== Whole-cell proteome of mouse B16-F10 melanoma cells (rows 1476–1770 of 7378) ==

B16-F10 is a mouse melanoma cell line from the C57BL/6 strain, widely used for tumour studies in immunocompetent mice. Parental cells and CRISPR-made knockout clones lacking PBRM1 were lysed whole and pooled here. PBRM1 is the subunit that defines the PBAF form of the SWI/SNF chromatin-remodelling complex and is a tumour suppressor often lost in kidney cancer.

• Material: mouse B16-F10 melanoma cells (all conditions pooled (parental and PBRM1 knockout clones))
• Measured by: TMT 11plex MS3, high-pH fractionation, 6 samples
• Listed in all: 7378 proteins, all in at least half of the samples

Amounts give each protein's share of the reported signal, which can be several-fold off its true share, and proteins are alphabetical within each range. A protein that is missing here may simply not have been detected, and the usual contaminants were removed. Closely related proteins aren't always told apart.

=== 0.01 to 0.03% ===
Acadsb (Short/branched chain specific acyl-CoA dehydrogenase, mitochondrial) [Q9DBL1]; Acat2 (Acetyl-CoA acetyltransferase, cytosolic) [Q8CAY6]; Acbd3 (Golgi resident protein GCP60) [Q8BMP6]; Acsl5 (Long-chain-fatty-acid--CoA ligase 5) [Q8JZR0]; Adk (Adenosine kinase) [P55264]; Adprh (ADP-ribosylhydrolase ARH1) [P54923]; Afg3l1 (Mitochondrial inner membrane m-AAA protease component AFG3L1) [Q920A7]; Ak2 (Adenylate kinase 2, mitochondrial) [Q9WTP6]; Akr1e2 (1,5-anhydro-D-fructose reductase) [Q9DCT1]; Akt1 (RAC-alpha serine/threonine-protein kinase) [P31750]; Alyref (THO complex subunit 4) [O08583]; Ankle2 (Ankyrin repeat and LEM domain-containing protein 2) [Q6P1H6]; Anp32b (Acidic leucine-rich nuclear phosphoprotein 32 family member B) [Q9EST5]; Ap3m1 (AP-3 complex subunit mu-1) [Q9JKC8]; Apmap (Adipocyte plasma membrane-associated protein) [Q9D7N9].
Arf6 (ADP-ribosylation factor 6) [P62331]; Arfgap1 (ADP-ribosylation factor GTPase-activating protein 1) [Q9EPJ9]; Arfgap2 (ADP-ribosylation factor GTPase-activating protein 2) [Q99K28]; Arhgap1 (Rho GTPase-activating protein 1) [Q5FWK3]; Arhgap35 (Rho GTPase-activating protein 35) [Q91YM2]; Arhgef7 (Rho guanine nucleotide exchange factor 7) [Q9ES28]; Arl3 (ADP-ribosylation factor-like protein 3) [Q9WUL7]; Armc10 (Armadillo repeat-containing protein 10) [Q9D0L7]; Arpc3 (Actin-related protein 2/3 complex subunit 3) [Q9JM76]; Aspscr1 (Tether containing UBX domain for GLUT4) [Q8VBT9]; Atg2b (Autophagy-related protein 2 homolog B) [Q80XK6]; Atg3 (Ubiquitin-like-conjugating enzyme ATG3) [Q9CPX6]; Atp5po (ATP synthase peripheral stalk subunit OSCP, mitochondrial) [Q9DB20]; Bag2 (BAG family molecular chaperone regulator 2) [Q91YN9]; Bag5 (BAG family molecular chaperone regulator 5) [Q8CI32].
Baiap2 (BAR/IMD domain-containing adapter protein 2) [Q8BKX1]; Bdh1 (D-beta-hydroxybutyrate dehydrogenase, mitochondrial) [Q80XN0]; Bin1 (Myc box-dependent-interacting protein 1) [O08539]; Bphl (Serine hydrolase BPHL) [Q8R164]; Bpnt2 (Golgi-resident adenosine 3',5'-bisphosphate 3'-phosphatase) [Q80V26]; Brix1 (Ribosome biogenesis protein BRX1 homolog) [Q9DCA5]; Ccdc22 (Coiled-coil domain-containing protein 22) [Q9JIG7]; Ccdc91 (Coiled-coil domain-containing protein 91) [Q9D8L5]; Cdh2 (Cadherin-2) [P15116]; Cdk5rap2 (CDK5 regulatory subunit-associated protein 2) [Q8K389]; Chordc1 (Cysteine and histidine-rich domain-containing protein 1) [Q9D1P4]; Clns1a (Methylosome subunit pICln) [Q61189]; Clpx (ATP-dependent clpX-like chaperone, mitochondrial) [Q9JHS4]; Cmtr1 (Cap-specific mRNA (nucleoside-2'-O-)-methyltransferase 1) [Q9DBC3]; Cndp2 (Cytosolic non-specific dipeptidase) [Q9D1A2].
Cog1 (Conserved oligomeric Golgi complex subunit 1) [Q9Z160]; Cox5b (Cytochrome c oxidase subunit 5B, mitochondrial) [P19536]; Cox6b1 (Cytochrome c oxidase subunit 6B1) [P56391]; Cpne1 (Copine-1) [Q8C166]; Cpsf2 (Cleavage and polyadenylation specificity factor subunit 2) [O35218]; Crkl (Crk-like protein) [P47941]; Crot (Peroxisomal carnitine O-octanoyltransferase) [Q9DC50]; Csnk1a1 (Casein kinase I isoform alpha) [Q8BK63]; Cyc1 (Cytochrome c1, heme protein, mitochondrial) [Q9D0M3]; Cyfip1 (Cytoplasmic FMR1-interacting protein 1) [Q7TMB8]; Cyrib (CYFIP-related Rac1 interactor B) [Q921M7]; Ddx52 (Probable ATP-dependent RNA helicase DDX52) [Q8K301]; Ddx56 (Probable ATP-dependent RNA helicase DDX56) [Q9D0R4]; Dera (Deoxyribose-phosphate aldolase) [Q91YP3]; Dhfr (Dihydrofolate reductase) [P00375].
Dhrs4 (Dehydrogenase/reductase SDR family member 4) [Q99LB2]; Diaph3 (Protein diaphanous homolog 3) [Q9Z207]; Dicer1 (Endoribonuclease Dicer) [Q8R418]; Dlg1 (Disks large homolog 1) [Q811D0]; Dnaaf10 (Dynein axonemal assembly factor 10) [Q8BGF3]; Dnajb1 (DnaJ homolog subfamily B member 1) [Q9QYJ3]; Dnm2 (Dynamin-2) [P39054]; Dnttip2 (Deoxynucleotidyltransferase terminal-interacting protein 2) [Q8R2M2]; Drg2 (Developmentally-regulated GTP-binding protein 2) [Q9QXB9]; Dtymk (Thymidylate kinase) [P97930]; Dync1i2 (Cytoplasmic dynein 1 intermediate chain 2) [O88487]; Ebna1bp2 (Probable rRNA-processing protein EBP2) [Q9D903]; Echdc1 (Ethylmalonyl-CoA decarboxylase) [Q9D9V3]; Eif3f (Eukaryotic translation initiation factor 3 subunit F) [Q9DCH4]; Eif3k (Eukaryotic translation initiation factor 3 subunit K) [Q9DBZ5].
Elmo2 (Engulfment and cell motility protein 2) [Q8BHL5]; Emg1 (Ribosomal RNA small subunit methyltransferase NEP1) [O35130]; Eno3 (Beta-enolase) [P21550]; Ep400 (E1A-binding protein p400) [Q8CHI8]; Erbin (Erbin) [Q80TH2]; Erp29 (Endoplasmic reticulum resident protein 29) [P57759]; Exoc1 (Exocyst complex component 1) [Q8R3S6]; Exoc7 (Exocyst complex component 7) [O35250]; Exoc8 (Exocyst complex component 8) [Q6PGF7]; Fam114a1 (Protein Noxp20) [Q9D281]; Fam91a1 (Protein FAM91A1) [Q3UVG3]; Fancd2 (Fanconi anemia group D2 protein homolog) [Q80V62]; Fdps (Farnesyl pyrophosphate synthase) [Q920E5]; Fhip2a (FHF complex subunit HOOK interacting protein 2A) [Q8CDM8]; Foxred1 (FAD-dependent oxidoreductase domain-containing protein 1) [Q3TQB2].
Fxr2 (RNA-binding protein FXR2) [Q9WVR4]; Gak (Cyclin-G-associated kinase) [Q99KY4]; Galk1 (Galactokinase) [Q9R0N0]; Galnt7 (N-acetylgalactosaminyltransferase 7) [Q80VA0]; Gatad2b (Transcriptional repressor p66-beta) [Q8VHR5]; Gbe1 (1,4-alpha-glucan-branching enzyme) [Q9D6Y9]; Gnb1 (Guanine nucleotide-binding protein G(I)/G(S)/G(T) subunit beta-1) [P62874]; Gnpda1 (Glucosamine-6-phosphate deaminase 1) [O88958]; Golim4 (Golgi integral membrane protein 4) [Q8BXA1]; Gpatch4 (G patch domain-containing protein 4) [Q3TFK5]; Gpd1 (Glycerol-3-phosphate dehydrogenase [NAD(+)], cytoplasmic) [P13707]; Gpnmb (Transmembrane glycoprotein NMB) [Q99P91]; Gripap1 (GRIP1-associated protein 1) [Q8VD04]; Gsdme (Gasdermin-E) [Q9Z2D3]; Gsr (Glutathione reductase, mitochondrial) [P47791].
Gss (Glutathione synthetase) [P51855]; Gsto1 (Glutathione S-transferase omega-1) [O09131]; Gtf2f2 (General transcription factor IIF subunit 2) [Q8R0A0]; Gtpbp10 (GTP-binding protein 10) [Q8K013]; Gtse1 (G2 and S phase-expressed protein 1) [Q8R080]; H2ac21 (Histone H2A type 2-B) [Q64522]; Hdac1 (Histone deacetylase 1) [O09106]; Hmbs (Porphobilinogen deaminase) [P22907]; Hnrnpa0 (Heterogeneous nuclear ribonucleoprotein A0) [Q9CX86]; Hpf1 (Histone PARylation factor 1) [Q8CFE2]; Igf2bp1 (Insulin-like growth factor 2 mRNA-binding protein 1) [O88477]; Igf2r (Cation-independent mannose-6-phosphate receptor) [Q07113]; Imp4 (U3 small nucleolar ribonucleoprotein protein IMP4) [Q8VHZ7]; Ints4 (Integrator complex subunit 4) [Q8CIM8]; Krr1 (KRR1 small subunit processome component homolog) [Q8BGA5].
Lactb2 (Endoribonuclease LACTB2) [Q99KR3]; Lman1 (Protein ERGIC-53) [Q9D0F3]; Lpcat2 (Lysophosphatidylcholine acyltransferase 2) [Q8BYI6]; Lpcat3 (Lysophospholipid acyltransferase 5) [Q91V01]; Lrpap1 (Alpha-2-macroglobulin receptor-associated protein) [P55302]; Lsg1 (Large subunit GTPase 1 homolog) [Q3UM18]; Lypla1 (Acyl-protein thioesterase 1) [P97823]; Lypla2 (Acyl-protein thioesterase 2) [Q9WTL7]; Mad1l1 (Mitotic spindle assembly checkpoint protein MAD1) [Q9WTX8]; Map1s (Microtubule-associated protein 1S) [Q8C052]; Map3k20 (Mitogen-activated protein kinase kinase kinase 20) [Q9ESL4]; Mcm3ap (Germinal-center associated nuclear protein) [Q9WUU9]; Mecr (Enoyl-[acyl-carrier-protein] reductase, mitochondrial) [Q9DCS3]; Med1 (Mediator of RNA polymerase II transcription subunit 1) [Q925J9]; Med17 (Mediator of RNA polymerase II transcription subunit 17) [Q8VCD5].
Metap1 (Methionine aminopeptidase 1) [Q8BP48]; Mib1 (E3 ubiquitin-protein ligase MIB1) [Q80SY4]; Mical1 ([F-actin]-monooxygenase MICAL1) [Q8VDP3]; Mkln1 (Muskelin) [O89050]; Mon2 (Protein MON2 homolog) [Q80TL7]; Mov10 (Putative helicase MOV-10) [P23249]; Mrpl19 (Large ribosomal subunit protein bL19m) [Q9D338]; Mrpl3 (Large ribosomal subunit protein uL3m) [Q99N95]; Mrpl39 (Large ribosomal subunit protein mL39) [Q9JKF7]; Mrpl45 (Large ribosomal subunit protein mL45) [Q9D0Q7]; Mrpl58 (Large ribosomal subunit protein mL62) [Q8R035]; Mrps15 (Small ribosomal subunit protein uS15m) [Q9DC71]; Mrps7 (Small ribosomal subunit protein uS7m) [Q80X85]; Mrps9 (Small ribosomal subunit protein uS9m) [Q9D7N3]; Mtcl2 (Microtubule cross-linking factor 2) [E1U8D0].
Mycbp2 (E3 ubiquitin-protein ligase MYCBP2) [Q7TPH6]; Naa35 (N-alpha-acetyltransferase 35, NatC auxiliary subunit) [Q6PHQ8]; Nae1 (NEDD8-activating enzyme E1 regulatory subunit) [Q8VBW6]; Nap1l4 (Nucleosome assembly protein 1-like 4) [Q78ZA7]; Ncapg2 (Condensin-2 complex subunit G2) [Q6DFV1]; Ncor2 (Nuclear receptor corepressor 2) [Q9WU42]; Ndufa10 (NADH dehydrogenase [ubiquinone] 1 alpha subcomplex subunit 10, mitochondrial) [Q99LC3]; Ndufa9 (NADH dehydrogenase [ubiquinone] 1 alpha subcomplex subunit 9, mitochondrial) [Q9DC69]; Ndufv1 (NADH dehydrogenase [ubiquinone] flavoprotein 1, mitochondrial) [Q91YT0]; Nelfcd (Negative elongation factor D) [Q922L6]; Nle1 (Notchless protein homolog 1) [Q8VEJ4]; Nln (Neurolysin, mitochondrial) [Q91YP2]; Noa1 (Nitric oxide-associated protein 1) [Q9JJG9]; Nol6 (Nucleolar protein 6) [Q8R5K4]; Nub1 (NEDD8 ultimate buster 1) [P54729].
Nucb2 (Nucleobindin-2) [P81117]; Nudt5 (ADP-sugar pyrophosphatase) [Q9JKX6]; Nup85 (Nuclear pore complex protein Nup85) [Q8R480]; Nutf2 (Nuclear transport factor 2) [P61971]; Otub1 (Ubiquitin thioesterase OTUB1) [Q7TQI3]; Pabpn1 (Polyadenylate-binding protein 2) [Q8CCS6]; Papss1 (Bifunctional 3'-phosphoadenosine 5'-phosphosulfate synthase 1) [Q60967]; Pdzrn3 (E3 ubiquitin-protein ligase PDZRN3) [Q69ZS0]; Pfdn1 (Prefoldin subunit 1) [Q9CWM4]; Phip (PH-interacting protein) [Q8VDD9]; Pik3c3 (Phosphatidylinositol 3-kinase catalytic subunit type 3) [Q6PF93]; Pitpnb (Phosphatidylinositol transfer protein beta isoform) [P53811]; Plcg1 (1-phosphatidylinositol 4,5-bisphosphate phosphodiesterase gamma-1) [Q62077]; Plxnb2 (Plexin-B2) [B2RXS4]; Pmm2 (Phosphomannomutase 2) [Q9Z2M7].
Polr1b (DNA-directed RNA polymerase I subunit RPA2) [P70700]; Ppa2 (Inorganic pyrophosphatase 2, mitochondrial) [Q91VM9]; Ppig (Peptidyl-prolyl cis-trans isomerase G) [A2AR02]; Ppil3 (Peptidyl-prolyl cis-trans isomerase-like 3) [Q9D6L8]; Ppme1 (Protein phosphatase methylesterase 1) [Q8BVQ5]; Ppp1r21 (Protein phosphatase 1 regulatory subunit 21) [Q3TDD9]; Ppp4r1 (Serine/threonine-protein phosphatase 4 regulatory subunit 1) [Q8K2V1]; Ppp4r3a (Serine/threonine-protein phosphatase 4 regulatory subunit 3A) [Q6P2K6]; Ppp6r1 (Serine/threonine-protein phosphatase 6 regulatory subunit 1) [Q7TSI3]; Prdx5 (Peroxiredoxin-5, mitochondrial) [P99029]; Psmb7 (Proteasome subunit beta type-7) [P70195]; Psmd5 (26S proteasome non-ATPase regulatory subunit 5) [Q8BJY1]; Psmd7 (26S proteasome non-ATPase regulatory subunit 7) [P26516]; Ptma (Prothymosin alpha) [P26350]; Pura (Transcriptional activator protein Pur-alpha) [P42669].
Rab18 (Ras-related protein Rab-18) [P35293]; Rab1a (Ras-related protein Rab-1A) [P62821]; Rad21 (Double-strand-break repair protein rad21 homolog) [Q61550]; Rad23b (UV excision repair protein RAD23 homolog B) [P54728]; Rap1b (Ras-related protein Rap-1b) [Q99JI6]; Rapgef2 (Rap guanine nucleotide exchange factor 2) [Q8CHG7]; Rbm15 (RNA-binding protein 15) [Q0VBL3]; Rbm8a (RNA-binding protein 8A) [Q9CWZ3]; Rcor1 (REST corepressor 1) [Q8CFE3]; Rdh11 (Retinol dehydrogenase 11) [Q9QYF1]; Rfc3 (Replication factor C subunit 3) [Q8R323]; RO60 (RNA-binding protein Ro60) [O08848]; Rpl37 (Large ribosomal subunit protein eL37) [Q9D823]; Rpl37a (Large ribosomal subunit protein eL43) [P61514]; Rps15 (Small ribosomal subunit protein uS19) [P62843].
Rptor (Regulatory-associated protein of mTOR) [Q8K4Q0]; Rrp1 (Ribosomal RNA processing protein 1 homolog A) [P56183]; Rtf1 (RNA polymerase-associated protein RTF1 homolog) [A2AQ19]; Rufy1 (RUN and FYVE domain-containing protein 1) [Q8BIJ7]; S100a10 (Protein S100-A10) [P08207]; S100a11 (Protein S100-A11) [P50543]; S100a4 (Protein S100-A4) [P07091]; S100a6 (Protein S100-A6) [P14069]; Sbno1 (Protein strawberry notch homolog 1) [Q689Z5]; Sdad1 (Protein SDA1 homolog) [Q80UZ2]; Sec13 (Protein SEC13 homolog) [Q9D1M0]; Sec16a (Protein transport protein Sec16A) [E9QAT4]; Seh1l (Nucleoporin SEH1) [Q8R2U0]; Sephs1 (Selenide, water dikinase 1) [Q8BH69]; Sf3a2 (Splicing factor 3A subunit 2) [Q62203].
Sgo2a (Shugoshin 2A) [Q7TSY8]; Sh3kbp1 (SH3 domain-containing kinase-binding protein 1) [Q8R550]; Shmt1 (Serine hydroxymethyltransferase, cytosolic) [P50431]; Sin3a (Paired amphipathic helix protein Sin3a) [Q60520]; Slc12a4 (Solute carrier family 12 member 4) [Q9JIS8]; Slc12a7 (Solute carrier family 12 member 7) [Q9WVL3]; Slc27a4 (Long-chain fatty acid transport protein 4) [Q91VE0]; Slc6a6 (Sodium- and chloride-dependent taurine transporter) [O35316]; Snf8 (Vacuolar-sorting protein SNF8) [Q9CZ28]; Snrnp40 (U5 small nuclear ribonucleoprotein 40 kDa protein) [Q6PE01]; Snrpa (U1 small nuclear ribonucleoprotein A) [Q62189]; Snrpb2 (U2 small nuclear ribonucleoprotein B'') [Q9CQI7]; Snx27 (Sorting nexin-27) [Q3UHD6]; Soat1 (Sterol O-acyltransferase 1) [Q61263]; Sod2 (Superoxide dismutase [Mn], mitochondrial) [P09671].
Spag9 (C-Jun-amino-terminal kinase-interacting protein 4) [Q58A65]; Spart (Spartin) [Q8R1X6]; Spats2 (Spermatogenesis-associated serine-rich protein 2) [Q8K1N4]; Specc1 (Cytospin-B) [Q5SXY1]; Sptlc1 (Serine palmitoyltransferase 1) [O35704]; Sri (Sorcin) [Q6P069]; Srrm1 (Serine/arginine repetitive matrix protein 1) [Q52KI8]; Srsf5 (Serine/arginine-rich splicing factor 5) [O35326]; Stag1 (Cohesin subunit SA-1) [Q9D3E6]; Steap3 (Metalloreductase STEAP3) [Q8CI59]; Stx18 (Syntaxin-18) [Q8VDS8]; Sub1 (Activated RNA polymerase II transcriptional coactivator p15) [P11031]; Supv3l1 (ATP-dependent RNA helicase SUPV3L1, mitochondrial) [Q80YD1]; Synj1 (Synaptojanin-1) [Q8CHC4]; Tacc3 (Transforming acidic coiled-coil-containing protein 3) [Q9JJ11].
Tapt1 (Transmembrane anterior posterior transformation protein 1) [Q4VBD2]; Tbrg4 (FAST kinase domain-containing protein 4) [Q91YM4]; Tecr (Very-long-chain enoyl-CoA reductase) [Q9CY27]; Tex10 (Testis-expressed protein 10) [Q3URQ0]; Thumpd3 (tRNA (guanine(6)-N(2))-methyltransferase THUMP3) [P97770]; Tmem43 (Transmembrane protein 43) [Q9DBS1]; Tmod3 (Tropomodulin-3) [Q9JHJ0]; Tmpo (Lamina-associated polypeptide 2, isoforms alpha/zeta) [Q61033]; Tp53bp1 (TP53-binding protein 1) [P70399]; Trappc12 (Trafficking protein particle complex subunit 12) [Q8K2L8]; Trim32 (E3 ubiquitin-protein ligase TRIM32) [Q8CH72]; Tsnax (Translin-associated protein X) [Q9QZE7]; Ttf2 (Transcription termination factor 2) [Q5NC05]; Tuba4a (Tubulin alpha-4A chain) [P68368]; Tubb3 (Tubulin beta-3 chain) [Q9ERD7].
Tubb6 (Tubulin beta-6 chain) [Q922F4]; Tubgcp3 (Gamma-tubulin complex component 3) [P58854]; Tyms (Thymidylate synthase) [P07607]; Uba52 (Ubiquitin-ribosomal protein eL40 fusion protein) [P62984]; Ube2i (SUMO-conjugating enzyme UBC9) [P63280]; Ube2k (Ubiquitin-conjugating enzyme E2 K) [P61087]; Ufsp2 (Ufm1-specific protease 2) [Q99K23]; Vasp (Vasodilator-stimulated phosphoprotein) [P70460]; Vps18 (Vacuolar protein sorting-associated protein 18 homolog) [Q8R307]; Vps26b (Vacuolar protein sorting-associated protein 26B) [Q8C0E2]; Vps29 (Vacuolar protein sorting-associated protein 29) [Q9QZ88]; Vps4b (Vacuolar protein sorting-associated protein 4B) [P46467]; Wasf2 (Actin-binding protein WASF2) [Q8BH43]; Wdr82 (WD repeat-containing protein 82) [Q8BFQ4]; Xpo7 (Exportin-7) [Q9EPK7].
Xpot (Exportin-T) [Q9CRT8]; Yars2 (Tyrosine--tRNA ligase, mitochondrial) [Q8BYL4]; Ybx1 (Y-box-binding protein 1) [P62960]; Ybx3 (Y-box-binding protein 3) [Q9JKB3]; Ykt6 (Synaptobrevin homolog YKT6) [Q9CQW1]; Ywhab (14-3-3 protein beta/alpha) [Q9CQV8]; Yy1 (Transcriptional repressor protein YY1) [Q00899]; Zcchc8 (Zinc finger CCHC domain-containing protein 8) [Q9CYA6]; Znf706 (Zinc finger protein 706) [Q9D115]; Znfx1 (NFX1-type zinc finger-containing protein 1) [Q8R151].